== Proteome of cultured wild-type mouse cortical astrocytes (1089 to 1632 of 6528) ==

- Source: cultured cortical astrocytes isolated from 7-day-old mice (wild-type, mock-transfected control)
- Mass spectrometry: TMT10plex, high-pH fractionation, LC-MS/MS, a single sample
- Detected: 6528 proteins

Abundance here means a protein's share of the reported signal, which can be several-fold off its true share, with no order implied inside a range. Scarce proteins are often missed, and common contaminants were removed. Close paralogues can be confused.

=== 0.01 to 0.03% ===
- AAMP (Protein Aamp)
- Abcb7 (Iron-sulfur clusters transporter ABCB7, mitochondrial)
- Abhd12 (Lysophosphatidylserine lipase ABHD12)
- Abhd16a (Phosphatidylserine lipase ABHD16A)
- ABHD4 (Protein ABHD4)
- ABLIM1 (Actin-binding LIM protein 1)
- ABR (Active breakpoint cluster region-related protein)
- Acaa2 (3-ketoacyl-CoA thiolase, mitochondrial)
- Acad8 (Isobutyryl-CoA dehydrogenase, mitochondrial)
- Acap2 (Arf-GAP with coiled-coil, ANK repeat and PH domain-containing protein 2)
- Acat2 (Acetyl-CoA acetyltransferase, cytosolic)
- Acot7 (Cytosolic acyl coenzyme A thioester hydrolase)
- ACP1 (Acp1 protein)
- Acsl3 (Fatty acid CoA ligase Acsl3)
- ACTL6A (Actin-like 6A, isoform CRA_a)
- Actr1b (Beta-centractin)
- ADAM9 (Disintegrin and metalloproteinase domain-containing protein 9)
- Adprh (ADP-ribosylhydrolase ARH1)
- Agk (Acylglycerol kinase, mitochondrial)
- Agpat4 (1-acyl-sn-glycerol-3-phosphate acyltransferase delta)
- AHNAK2 (Protein Ahnak2)
- AIFM1 (Apoptosis-inducing factor 1, mitochondrial)
- Aimp1 (Aminoacyl tRNA synthase complex-interacting multifunctional protein 1)
- Akap9 (A-kinase anchor protein 9)
- AKR1A1 (Alcohol dehydrogenase)
- AKT2 (MCG22777, isoform CRA_a)
- Aldh16a1 (Aldehyde dehydrogenase family 16 member A1)
- ALDH5A1 (Aldhehyde dehydrogenase family 5, subfamily A1)
- Aldh9a1 (4-trimethylaminobutyraldehyde dehydrogenase)
- Alg2 (Alpha-1,3/1,6-mannosyltransferase ALG2)
- Alpl (Alkaline phosphatase, tissue-nonspecific isozyme)
- AMT (Aminomethyltransferase)
- Anapc1 (Anaphase-promoting complex subunit 1)
- Anapc2 (Anaphase-promoting complex subunit 2)
- Ankle2 (Ankyrin repeat and LEM domain-containing protein 2)
- Ano10 (Anoctamin-10)
- Ano6 (Anoctamin-6)
- Anp32a (Acidic leucine-rich nuclear phosphoprotein 32 family member A)
- Anxa4 (Annexin A4)
- AOX1 (Aldehyde oxidase 1)
- Ap2b1 (AP-2 complex subunit beta)
- Ap2s1 (AP-2 complex subunit sigma)
- Apaf1 (Apoptotic protease-activating factor 1)
- Api5 (Apoptosis inhibitor 5)
- AQP4 (Aquaporin 4, isoform CRA_a)
- Aqr (RNA helicase aquarius)
- Arap1 (Arf-GAP with Rho-GAP domain, ANK repeat and PH domain-containing protein 1)
- Arf4 (ADP-ribosylation factor 4)
- Arfgap2 (ADP-ribosylation factor GTPase-activating protein 2)
- ARFGAP3 (ADP-ribosylation factor GTPase-activating protein 3)
- ARHGAP1 (Rho GTPase-activating protein 1)
- Arhgef12 (Rho guanine nucleotide exchange factor 12)
- ARHGEF2 (Rho guanine nucleotide exchange factor 2)
- ARHGEF7 (Rho guanine nucleotide exchange factor (GEF7), isoform CRA_a)
- Arih1 (E3 ubiquitin-protein ligase ARIH1)
- ARMC8 (Armadillo repeat containing 8, isoform CRA_b)
- Arsa (Arylsulfatase A)
- ARSB (Arylsulfatase B)
- ASAH1 (Acid ceramidase)
- ASAP1 (Arf-GAP with SH3 domain, ANK repeat and PH domain-containing protein 1)
- ASAP2 (Arf-GAP with SH3 domain, ANK repeat and PH domain-containing protein 2)
- Ascc3 (Activating signal cointegrator 1 complex subunit 3)
- Atad3a (ATPase family AAA domain-containing protein 3A)
- Ate1 (Arginyl-tRNA--protein transferase 1)
- Atp5f1e (ATP synthase F(1) complex subunit epsilon, mitochondrial)
- ATP6V0A1 (V-type proton ATPase subunit a)
- ATPIF1 (ATPase inhibitor, mitochondrial)
- ATXN2 (Ataxin-2)
- BAG6 (Large proline-rich protein BAG6)
- BCKDHA (2-oxoisovalerate dehydrogenase subunit alpha, mitochondrial)
- Bgn (Biglycan)
- Bin1 (Myc box-dependent-interacting protein 1)
- Cadm4 (Cell adhesion molecule 4)
- CALM1 (Calmodulin)
- CAMK2D (Calcium/calmodulin-dependent protein kinase type II subunit delta)
- Camk2g (Calcium/calmodulin-dependent protein kinase type II subunit gamma)
- Cap2 (Adenylyl cyclase-associated protein 2)
- CARM1 (Histone-arginine methyltransferase CARM1)
- Cavin2 (Caveolae-associated protein 2)
- CBR1 (Carbonyl reductase 1)
- Cbr3 (Carbonyl reductase [NADPH] 3)
- Cbr4 (3-oxoacyl-[acyl-carrier-protein] reductase)
- Ccar2 (Cell cycle and apoptosis regulator protein 2)
- Ccdc88a (Girdin)
- Ccn1 (CCN family member 1)
- CDC23 (CDC23 (Cell division cycle 23, yeast, homolog), isoform CRA_c)
- CDC42BPA (Serine/threonine-protein kinase MRCK alpha)
- Cdk1 (Cyclin-dependent kinase 1)
- CDK11B (Cyclin-dependent kinase 11B)
- Cdk5 (Cyclin-dependent kinase 5)
- Cemip (Cell migration-inducing and hyaluronan-binding protein)
- Cfl2 (Cofilin-2)
- Chmp1a (Charged multivesicular body protein 1a)
- CLIP1 (CAP-Gly domain-containing linker protein 1)
- Clip2 (CAP-Gly domain-containing linker protein 2)
- Clpx (ATP-dependent clpX-like chaperone, mitochondrial)
- CLTA (Clathrin light chain A)
- Cltb (Clathrin light chain B)
- Clybl (Citramalyl-CoA lyase, mitochondrial)
- CMAS (Cytidine monophospho-N-acetylneuraminic acid synthetase)
- CNBP (Cellular nucleic acid-binding protein)
- COG6 (Conserved oligomeric Golgi complex subunit 6)
- Col5a2 (Collagen alpha-2(V) chain)
- Col6a1 (Collagen alpha-1(VI) chain)
- COL6A3 (Protein Col6a3)
- Cops5 (COP9 signalosome complex subunit 5)
- Coro2b (Coronin-2B)
- Cpd (Carboxypeptidase D)
- Cpe (Carboxypeptidase E)
- Cpsf1 (Cleavage and polyadenylation specificity factor subunit 1)
- Crabp1 (Cellular retinoic acid-binding protein 1)
- Crk (Adapter molecule crk)
- CRMP1 (Crmp1 protein)
- Crtap (Cartilage-associated protein)
- Csk (Tyrosine-protein kinase CSK)
- Csnk2a1 (Casein kinase II subunit alpha)
- Ctbp2 (C-terminal-binding protein 2)
- Ctps2 (CTP synthase 2)
- CTSZ (Cathepsin Z)
- Cul4b (Cullin-4B)
- Cul7 (Cullin-7)
- Cyb5b (Cytochrome b5 type B)
- Cyp20a1 (Cytochrome P450 20A1)
- Cyp51a1 (Lanosterol 14-alpha demethylase)
- Czib (CXXC motif containing zinc binding protein)
- DAB2 (Disabled homolog 2)
- Dbt (Lipoamide acyltransferase component of branched-chain alpha-keto acid dehydrogenase complex, mitochondrial)
- Dcaf8 (DDB1- and CUL4-associated factor 8)
- Dctn3 (Dynactin subunit 3)
- Dcxr (L-xylulose reductase)
- Ddx19a (ATP-dependent RNA helicase DDX19A)
- Ddx39b (Spliceosome RNA helicase Ddx39b)
- DDX3X (ATP-dependent RNA helicase DDX3X)
- Dhrs7b (Dehydrogenase/reductase SDR family member 7B)
- DHX30 (Putative ATP-dependent RNA helicase DHX30)
- DIAPH2 (Protein diaphanous homolog 2)
- DIP2A (Disco-interacting protein 2 homolog A)
- Dip2b (Disco-interacting protein 2 homolog B)
- Dlst (Dihydrolipoyllysine-residue succinyltransferase component of 2-oxoglutarate dehydrogenase complex, mitochondrial)
- Dmd (Dystrophin)
- DMXL1 (DmX-like protein 1)
- Dnaja1 (DnaJ homolog subfamily A member 1)
- Dnajb11 (DnaJ homolog subfamily B member 11)
- Dnajc11 (DnaJ homolog subfamily C member 11)
- Dock11 (Dedicator of cytokinesis protein 11)
- Dock2 (Dedicator of cytokinesis protein 2)
- Dock4 (Dedicator of cytokinesis protein 4)
- Dpp8 (Dipeptidyl peptidase 8)
- Dpp9 (Dipeptidyl peptidase 9)
- Dpysl5 (Dihydropyrimidinase-related protein 5)
- Drg2 (Developmentally-regulated GTP-binding protein 2)
- DYNC1LI1 (Cytoplasmic dynein 1 light intermediate chain 1)
- EDC4 (Enhancer of mRNA decapping 4, isoform CRA_b)
- EHD4 (EH domain-containing protein 4)
- Eif2ak2 (Interferon-induced, double-stranded RNA-activated protein kinase)
- Eif2b3 (Translation initiation factor eIF2B subunit gamma)
- Eif3d (Eukaryotic translation initiation factor 3 subunit D)
- Eif4a3 (Eukaryotic initiation factor 4A-III)
- Eif4h (Eukaryotic translation initiation factor 4H)
- Elmo2 (Engulfment and cell motility protein 2)
- Elp1 (Elongator complex protein 1)
- Elp2 (Elongator complex protein 2)
- Elp3 (Elongator complex protein 3)
- EML1 (Echinoderm microtubule-associated protein-like 1)
- EML4 (Echinoderm microtubule-associated protein-like 4)
- Endod1 (Endonuclease domain-containing 1 protein)
- ENPP1 (Ectonucleotide pyrophosphatase/phosphodiesterase 1, isoform CRA_a)
- Epm2aip1 (EPM2A-interacting protein 1)
- Eps15l1 (Epidermal growth factor receptor substrate 15-like 1)
- ERGIC1 (1200007D18Rik protein)
- Ergic3 (Endoplasmic reticulum-Golgi intermediate compartment protein 3)
- Erlec1 (Endoplasmic reticulum lectin 1)
- Etf1 (Eukaryotic peptide chain release factor subunit 1)
- EXOC1 (Exocyst complex component 1)
- Exoc3 (Exocyst complex component 3)
- Exoc5 (Exocyst complex component 5)
- Faf2 (FAS-associated factor 2)
- Fah (Fumarylacetoacetase)
- FAM213A (Redox-regulatory protein FAM213A)
- Farsa (Phenylalanine--tRNA ligase alpha subunit)
- Fblim1 (Filamin-binding LIM protein 1)
- Fbln1 (Fibulin-1)
- Fbn1 (Fibrillin-1)
- Fcho2 (F-BAR domain only protein 2)
- Fech (Ferrochelatase, mitochondrial)
- Fhl3 (Four and a half LIM domains protein 3)
- Fhod1 (FH1/FH2 domain-containing protein 1)
- FKBP3 (Peptidyl-prolyl cis-trans isomerase)
- Flot1 (Flotillin-1)
- FMR1 (Fragile X mental retardation protein 1 homolog)
- FNDC3A (Fibronectin type-III domain-containing protein 3A)
- FNTA (Protein farnesyltransferase/geranylgeranyltransferase type-1 subunit alpha)
- Fus (RNA-binding protein FUS)
- FXR2 (Fragile X mental retardation syndrome-related protein 2)
- G3X9L6
- Gaa (Lysosomal alpha-glucosidase)
- Galnt2 (Polypeptide N-acetylgalactosaminyltransferase 2)
- Gapvd1 (GTPase-activating protein and VPS9 domain-containing protein 1)
- Gba1 (Lysosomal acid glucosylceramidase)
- Gbe1 (1,4-alpha-glucan-branching enzyme)
- Gcc2 (GRIP and coiled-coil domain-containing protein 2)
- Gclm (Glutamate--cysteine ligase regulatory subunit)
- Gipc1 (PDZ domain-containing protein GIPC1)
- Gk (Glycerol kinase)
- Glrx3 (Glutaredoxin-3)
- Gls (Glutaminase kidney isoform, mitochondrial)
- GM20390 (Nucleoside diphosphate kinase)
- Gnai2 (Guanine nucleotide-binding protein G(i) subunit alpha-2)
- Gnpat (Dihydroxyacetone phosphate acyltransferase)
- Gns (N-acetylglucosamine-6-sulfatase)
- Golga1 (Golgin subfamily A member 1)
- GOLGA2 (Golgin subfamily A member 2)
- Gpd1l (Glycerol-3-phosphate dehydrogenase 1-like protein)
- GPM6B (Glycoprotein m6b, isoform CRA_g)
- GPX7 (Glutathione peroxidase)
- GRHPR (Glyoxylate reductase/hydroxypyruvate reductase)
- Gsta4 (Glutathione S-transferase A4)
- GTF3C1 (General transcription factor 3C polypeptide 1)
- Gtpbp4 (GTP-binding protein 4)
- H1-5 (Histone H1.5)
- H2-L (H-2 class I histocompatibility antigen, L-D alpha chain)
- H2ax (Histone H2AX)
- H6PD (GDH/6PGL endoplasmic bifunctional protein)
- HCFC1 (Host cell factor 1)
- Hdac1 (Histone deacetylase 1)
- Heatr5b (HEAT repeat-containing protein 5B)
- HMGB1 (High mobility group protein B1)
- Hnrnpa0 (Heterogeneous nuclear ribonucleoprotein A0)
- HNRNPA1 (Heterogeneous nuclear ribonucleoprotein A1)
- HNRNPD (Heterogeneous nuclear ribonucleoprotein D, isoform CRA_b)
- HNRNPDL (Heterogeneous nuclear ribonucleoprotein D-like)
- Hnrnpll (Heterogeneous nuclear ribonucleoprotein L-like)
- Hook3 (Protein Hook homolog 3)
- Hsdl2 (Hydroxysteroid dehydrogenase-like protein 2)
- Hspa14 (Heat shock 70 kDa protein 14)
- Hspa1b (Heat shock 70 kDa protein 1B)
- Htatsf1 (17S U2 SnRNP complex component HTATSF1)
- HTT (Huntingtin)
- Idh3g (Isocitrate dehydrogenase [NAD] subunit gamma 1, mitochondrial)
- Ift140 (Intraflagellar transport protein 140 homolog)
- INPP5F (Phosphatidylinositide phosphatase SAC2)
- INPPL1 (Phosphatidylinositol 3,4,5-trisphosphate 5-phosphatase 2)
- INTS1 (Integrator complex subunit 1)
- Itga5 (Integrin alpha-5)
- ITGA7 (Integrin alpha 7)
- Itga8 (Integrin alpha-8)
- Itgb2 (Integrin beta-2)
- Itgb5 (Integrin beta-5)
- JAK1 (Tyrosine-protein kinase)
- Jup (Junction plakoglobin)
- Kank2 (KN motif and ankyrin repeat domain-containing protein 2)
- KDM1A (Lysine-specific histone demethylase 1A)
- Khdrbs1 (KH domain-containing, RNA-binding, signal transduction-associated protein 1)
- KIDINS220 (Protein Kidins220)
- KIF13B (Protein Kif13b)
- Kntc1 (Kinetochore-associated protein 1)
- Kpna6 (Importin subunit alpha-7)
- Lancl1 (Glutathione S-transferase LANCL1)
- Letm1 (Mitochondrial proton/calcium exchanger protein)
- Lig1 (DNA ligase 1)
- LIMCH1 (LIM and calponin homology domains-containing protein 1)
- LIMS1 (LIM and senescent cell antigen-like domains 1, isoform CRA_a)
- LMCD1 (LIM and cysteine-rich domains 1)
- Lmnb2 (Lamin-B2)
- Lnpep (Leucyl-cystinyl aminopeptidase)
- Lonp2 (Lon protease homolog 2, peroxisomal)
- Lpp (Lipoma-preferred partner homolog)
- LRBA (Lipopolysaccharide-responsive and beige-like anchor protein)
- LRRC47 (Leucine rich repeat containing 47)
- Lrrc59 (Leucine-rich repeat-containing protein 59)
- Lss (Lanosterol synthase)
- Ltn1 (E3 ubiquitin-protein ligase listerin)
- M6pr (Cation-dependent mannose-6-phosphate receptor)
- Macroh2a1 (Core histone macro-H2A.1)
- MAGED2 (Maged2 protein)
- Map1s (Microtubule-associated protein 1S)
- Map2k4 (Dual specificity mitogen-activated protein kinase kinase 4)
- MAP4K4 (Mitogen-activated protein kinase kinase kinase kinase 4)
- Mccc1 (Methylcrotonoyl-CoA carboxylase subunit alpha, mitochondrial)
- Mcm2 (DNA replication licensing factor MCM2)
- Mcm3 (DNA replication licensing factor MCM3)
- Mcm4 (DNA replication licensing factor MCM4)
- Mcm5 (DNA replication licensing factor MCM5)
- Me2 (NAD-dependent malic enzyme, mitochondrial)
- Metap2 (Methionine aminopeptidase 2)
- Mfn1 (Mitofusin-1)
- Micu1 (Calcium uptake protein 1, mitochondrial)
- Mme (Neprilysin)
- Mmut (Methylmalonyl-CoA mutase, mitochondrial)
- Mpp1 (55 kDa erythrocyte membrane protein)
- Mrc2 (C-type mannose receptor 2)
- Mrps9 (Small ribosomal subunit protein uS9m)
- Msh2 (DNA mismatch repair protein Msh2)
- Mtap (S-methyl-5'-thioadenosine phosphorylase)
- Mtch2 (Mitochondrial carrier homolog 2)
- Mtdh (Protein LYRIC)
- Mthfd1l (Monofunctional C1-tetrahydrofolate synthase, mitochondrial)
- Mtpn (Myotrophin)
- NAE1 (NEDD8-activating enzyme E1 regulatory subunit)
- Nampt (Nicotinamide phosphoribosyltransferase)
- Napg (Gamma-soluble NSF attachment protein)
- Nat10 (RNA cytidine acetyltransferase)
- NCAPD2 (Condensin complex subunit 1)
- Ndufa10 (NADH dehydrogenase [ubiquinone] 1 alpha subcomplex subunit 10, mitochondrial)
- NDUFA12 (MCG11204, isoform CRA_b)
- Ndufa4 (Cytochrome c oxidase subunit NDUFA4)
- NDUFB5 (NADH dehydrogenase (Ubiquinone) 1 beta subcomplex, 5, isoform CRA_e)
- NDUFS4 (NADH dehydrogenase [ubiquinone] iron-sulfur protein 4, mitochondrial)
- Ndufs7 (NADH dehydrogenase [ubiquinone] iron-sulfur protein 7, mitochondrial)
- Necap2 (Adaptin ear-binding coat-associated protein 2)
- Nedd8 (Ubiquitin-like protein NEDD8)
- Nf1 (Neurofibromin)
- Niban1 (Protein Niban 1)
- Nif3l1 (NIF3-like protein 1)
- Nisch (Nischarin)
- Nit2 (Omega-amidase NIT2)
- NPM1 (Nucleophosmin)
- Npr2 (Atrial natriuretic peptide receptor 2)
- Nup160 (Nuclear pore complex protein Nup160)
- Nup50 (Nuclear pore complex protein Nup50)
- Nup85 (Nuclear pore complex protein Nup85)
- Nup98 (Nuclear pore complex protein Nup98-Nup96)
- Oga (Protein O-GlcNAcase)
- OGDHL (Protein Ogdhl)
- Ogt (UDP-N-acetylglucosamine--peptide N-acetylglucosaminyltransferase 110 kDa subunit)
- OSBPL11 (Oxysterol-binding protein)
- Osbpl1a (Oxysterol-binding protein-related protein 1)
- OSBPL8 (Oxysterol-binding protein)
- OXR1 (Oxidation resistance protein 1)
- Padi2 (Protein-arginine deiminase type-2)
- Papss1 (Bifunctional 3'-phosphoadenosine 5'-phosphosulfate synthase 1)
- Parp12 (Protein mono-ADP-ribosyltransferase PARP12)
- PBRM1 (Protein polybromo-1)
- Pcbp1 (Poly(rC)-binding protein 1)
- Pccb (Propionyl-CoA carboxylase beta chain, mitochondrial)
- PCK2 (Phosphoenolpyruvate carboxykinase)
- PCMT1 (Protein-L-isoaspartate O-methyltransferase)
- Pcyt1a (Choline-phosphate cytidylyltransferase A)
- Pdcd6 (Programmed cell death protein 6)
- PDGFRB (Platelet-derived growth factor receptor beta)
- PDK3 (Pdk3 protein)
- Pdpr (Pyruvate dehydrogenase phosphatase regulatory subunit, mitochondrial)
- PDS5A (Sister chromatid cohesion protein PDS5 homolog A)
- Pdxk (Pyridoxal kinase)
- Pelo (Protein pelota homolog)
- Pgap1 (GPI inositol-deacylase)
- Pgls (6-phosphogluconolactonase)
- Pgp (Glycerol-3-phosphate phosphatase)
- Phldb2 (Pleckstrin homology-like domain family B member 2)
- PIK3C2A (Phosphatidylinositol 4-phosphate 3-kinase C2 domain-containing subunit alpha)
- Pik3cb (Phosphatidylinositol 4,5-bisphosphate 3-kinase catalytic subunit beta isoform)
- Pik3r4 (Phosphoinositide 3-kinase regulatory subunit 4)
- Pkn1 (Serine/threonine-protein kinase N1)
- PLCG1 (Phosphoinositide phospholipase C)
- Plin3 (Perilipin-3)
- Plpp3 (Phospholipid phosphatase 3)
- PLSCR3 (Phospholipid scramblase 3)
- PNPLA6 (Neuropathy target esterase)
- Pnpt1 (Polyribonucleotide nucleotidyltransferase 1, mitochondrial)
- Poglut1 (Protein O-glucosyltransferase 1)
- PPA1 (Inorganic pyrophosphatase)
- Ppic (Peptidyl-prolyl cis-trans isomerase C)
- Ppig (Peptidyl-prolyl cis-trans isomerase G)
- Ppm1a (Protein phosphatase 1A)
- Ppp1r21 (Protein phosphatase 1 regulatory subunit 21)
- Ppp1r7 (Protein phosphatase 1 regulatory subunit 7)
- Ppp1r9b (Neurabin-2)
- PPP2R2A (Serine/threonine-protein phosphatase 2A 55 kDa regulatory subunit B)
- PPP2R5D (Protein Ppp2r5d)
- Ppp3ca (Protein phosphatase 3 catalytic subunit alpha)
- PPP4R1 (Serine/threonine-protein phosphatase 4 regulatory subunit 1)
- Prkaa1 (5'-AMP-activated protein kinase catalytic subunit alpha-1)
- PRKAR2A (Protein kinase, cAMP dependent regulatory, type II alpha)
- Prkcd (Protein kinase C delta type)
- Prpf40a (Pre-mRNA-processing factor 40 homolog A)
- Psip1 (PC4 and SFRS1-interacting protein)
- Psmb1 (Proteasome subunit beta type-1)
- Psmb2 (Proteasome subunit beta type-2)
- Psmb6 (Proteasome subunit beta type-6)
- Psmd4 (26S proteasome non-ATPase regulatory subunit 4)
- PSMD8 (26S proteasome non-ATPase regulatory subunit 8)
- Psme4 (Proteasome activator complex subunit 4)
- Ptgr1 (Prostaglandin reductase 1)
- Purb (Transcriptional regulator protein Pur-beta)
- Qdpr (Dihydropteridine reductase)
- Qsox2 (Sulfhydryl oxidase 2)
- Rab18 (Ras-related protein Rab-18)
- RAB1B (RAB1B, member RAS oncogene family, isoform CRA_c)
- Rab31 (RAB31, member RAS oncogene family)
- Rab34 (Ras-related protein Rab-34)
- Rabggta (Geranylgeranyl transferase type-2 subunit alpha)
- Raly (RNA-binding protein Raly)
- Ranbp1 (Ran-specific GTPase-activating protein)
- Ranbp3 (Ran-binding protein 3)
- RANBP9 (Ran-binding protein 9)
- Rb1cc1 (RB1-inducible coiled-coil protein 1)
- Rbm14 (RNA-binding protein 14)
- Rbm25 (RNA-binding protein 25)
- Rela (Transcription factor p65)
- Relch (Protein 2310035C23Rik)
- Renbp (N-acylglucosamine 2-epimerase)
- Rida (2-iminobutanoate/2-iminopropanoate deaminase)
- Rnpep (Aminopeptidase B)
- RO60 (RNA-binding protein Ro60)
- Rock1 (Rho-associated protein kinase 1)
- Rpl17 (Large ribosomal subunit protein uL22)
- Rpl18a (Large ribosomal subunit protein eL20)
- RPL23A (Protein Rpl23a-ps3)
- Rpl26 (Large ribosomal subunit protein uL24)
- Rpl28 (Large ribosomal subunit protein eL28)
- Rpl31 (Large ribosomal subunit protein eL31)
- Rpl35a (Large ribosomal subunit protein eL33)
- RPL36 (60S ribosomal protein L36)
- Rpl37a (Large ribosomal subunit protein eL43)
- Rpl9 (Large ribosomal subunit protein uL6)
- Rps10 (Small ribosomal subunit protein eS10)
- Rps11 (Small ribosomal subunit protein uS17)
- Rps23 (Small ribosomal subunit protein uS12)
- Rps5 (Small ribosomal subunit protein uS7)
- Rps8 (Small ribosomal subunit protein eS8)
- Rpsa (Small ribosomal subunit protein uS2)
- RPTOR (Regulatory-associated protein of mTOR)
- Rras2 (Ras-related protein R-Ras2)
- Rrm1 (Ribonucleoside-diphosphate reductase large subunit)
- RRP12 (RRP12-like protein)
- RtcA (RNA 3'-terminal phosphate cyclase)
- Ruvbl1 (RuvB-like 1)
- Rwdd1 (RWD domain-containing protein 1)
- S100a11 (Protein S100-A11)
- SACS (Sacsin)
- Sae1 (SUMO-activating enzyme subunit 1)
- Sap18b (Histone deacetylase complex subunit SAP18)
- Scfd1 (Sec1 family domain-containing protein 1)
- Scpep1 (Retinoid-inducible serine carboxypeptidase)
- Scyl1 (N-terminal kinase-like protein)
- SEC11A (Signal peptidase complex catalytic subunit SEC11)
- Sec13 (Protein SEC13 homolog)
- Sel1l (Protein sel-1 homolog 1)
- Septin4 (Septin-4)
- Serpinb1a (Leukocyte elastase inhibitor A)
- Serpinb6b (NK13)
- Sf3a1 (Splicing factor 3A subunit 1)
- SF3A3 (Splicing factor 3A subunit 3)
- Sf3b2 (Splicing factor 3B subunit 2)
- Sfxn3 (Sideroflexin-3)
- Sfxn5 (Sideroflexin-5)
- Sh3bgrl (Adapter Sh3bgrl)
- Sh3pxd2b (SH3 and PX domain-containing protein 2B)
- Slc16a1 (Monocarboxylate transporter 1)
- Slc27a4 (Long-chain fatty acid transport protein 4)
- Slc33a1 (Acetyl-coenzyme A transporter 1)
- SLC38A3 (Sodium-coupled neutral amino acid transporter 3)
- SLC4A4 (Anion exchange protein)
- Sltm (SAFB-like transcription modulator)
- Smpd2 (Sphingomyelin phosphodiesterase 2)
- Smpd4 (Sphingomyelin phosphodiesterase 4)
- Smpdl3a (Cyclic GMP-AMP phosphodiesterase SMPDL3A)
- Sms (Spermine synthase)
- SNX18 (Sorting nexin)
- Snx2 (Sorting nexin-2)
- Snx27 (Sorting nexin-27)
- Snx5 (Sorting nexin-5)
- Snx9 (Sorting nexin-9)
- Sod2 (Superoxide dismutase [Mn], mitochondrial)
- Sorbs3 (Vinexin)
- Sparc (SPARC)
- Spart (Spartin)
- Spcs3 (Signal peptidase complex subunit 3)
- SPECC1L (Cytospin-A)
- SPR (Sepiapterin reductase)
- Srm (Spermidine synthase)
- Srsf5 (Serine/arginine-rich splicing factor 5)
- Srsf7 (Serine/arginine-rich splicing factor 7)
- Stat6 (Signal transducer and transcription activator 6)
- STK24 (Mammalian sterile twenty 3 kinase)
- Stmn1 (Stathmin)
- Ston1 (Stonin-1)
- STRN3 (Striatin-3)
- STT3B (Dolichyl-diphosphooligosaccharide--protein glycosyltransferase subunit STT3B)
- Stub1 (E3 ubiquitin-protein ligase CHIP)
- Stx4 (Syntaxin-4)
- STXBP2 (Syntaxin-binding protein 2)
- Sub1 (Activated RNA polymerase II transcriptional coactivator p15)
- Suclg1 (Succinate--CoA ligase [ADP/GDP-forming] subunit alpha, mitochondrial)
- Sun1 (SUN domain-containing protein 1)
- Supt6h (Transcription elongation factor SPT6)
- SVIL (Supervillin)
- Tbc1d8b (TBC1 domain family member 8B)
- Tbc1d9b (TBC1 domain family member 9B)
- Tbcb (Tubulin-folding cofactor B)
- Tbcel (Tubulin-specific chaperone cofactor E-like protein)
- Tcerg1 (Transcription elongation regulator 1)
- TCIRG1 (V-type proton ATPase subunit a)
- TFG (Protein Tfg)
- Timm50 (Mitochondrial import inner membrane translocase subunit TIM50)
- Tkfc (Triokinase/FMN cyclase)
- Tm9sf2 (Transmembrane 9 superfamily member 2)
- Tm9sf4 (Transmembrane 9 superfamily member 4)
- Tmed3 (Transmembrane emp24 domain-containing protein 3)
- Tmem214 (Transmembrane protein 214)
- Tmlhe (Trimethyllysine dioxygenase, mitochondrial)
- Tmpo (Lamina-associated polypeptide 2, isoforms beta/delta/epsilon/gamma)
- Tnc (Tenascin)
- Tnks1bp1 (182 kDa tankyrase-1-binding protein)
- Tpt1 (Translationally-controlled tumor protein)
- Trim47 (E3 ubiquitin-protein ligase TRIM47)
- Trio (Triple functional domain protein)
- Trip12 (E3 ubiquitin-protein ligase TRIP12)
- Ttc39b (Tetratricopeptide repeat protein 39B)
- Tulp3 (Tubby-related protein 3)
- Txn (Thioredoxin)
- U2AF1 (MCG14259, isoform CRA_a)
- UBA3 (NEDD8-activating enzyme E1 catalytic subunit)
- Ubap2l (Ubiquitin-associated protein 2-like)
- Ube2n (Ubiquitin-conjugating enzyme E2 N)
- Ube3c (Ubiquitin-protein ligase E3C)
- Ube4b (Ubiquitin conjugation factor E4 B)
- Ubr3 (E3 ubiquitin-protein ligase UBR3)
- UBTF (Nucleolar transcription factor 1)
- UBXN4 (UBX domain containing 2, isoform CRA_a)
- Ufl1 (E3 UFM1-protein ligase 1)
- Vac14 (Protein VAC14 homolog)
- VAV1 (Proto-oncogene vav)
- Vps11 (Vacuolar protein sorting-associated protein 11 homolog)
- Vps18 (Vacuolar protein sorting-associated protein 18 homolog)
- Vps26a (Vacuolar protein sorting-associated protein 26A)
- Vps33a (Vacuolar protein sorting-associated protein 33A)
- Vps33b (Vacuolar protein sorting-associated protein 33B)
- Vps4b (Vacuolar protein sorting-associated protein 4B)
- Vps50 (Syndetin)
- Vps53 (Vacuolar protein sorting-associated protein 53 homolog)
- Wasf2 (Actin-binding protein WASF2)
- Wdr19 (WD repeat-containing protein 19)
- Wdr5 (WD repeat-containing protein 5)
- WDR81 (WD repeat-containing protein 81)
- WDR82 (MCG19514, isoform CRA_a)
- Wwc1 (Protein KIBRA)
- Xpo5 (Exportin-5)
- XRCC6 (X-ray repair cross-complementing protein 6)
- Ykt6 (Synaptobrevin homolog YKT6)
- Zc3h15 (Zinc finger CCCH domain-containing protein 15)
- ZC3H7B (Protein Zc3h7b)
- Zfr (Zinc finger RNA-binding protein)
- ZMPSTE24 (CAAX prenyl protease 1 homolog)